Title: Uncharacterized protein C2D10.19c (SPBC2D10.19c) in Schizosaccharomyces pombe

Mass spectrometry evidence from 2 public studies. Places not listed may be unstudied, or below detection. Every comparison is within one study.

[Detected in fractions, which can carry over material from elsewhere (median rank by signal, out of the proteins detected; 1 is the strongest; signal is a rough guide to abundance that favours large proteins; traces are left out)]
cultured cells, culture medium  no. 260 of 2800 (1 study)

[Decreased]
fission yeast p41-nmt1:slp1 cells grown in EMM | thiamine (4 h, slp1 repression) vs 0 h | 1.7× (n=4)
fission yeast p41-nmt1:slp1 cells grown in EMM | thiamine (6 h, slp1 repression) vs 0 h | 1.6× (n=4)
culture medium of Schizosaccharomyces pombe cells grown in defined synthetic medium for 12 h | phosphate starvation for 12 h vs phosphate-replete medium | 4.4× (n=3)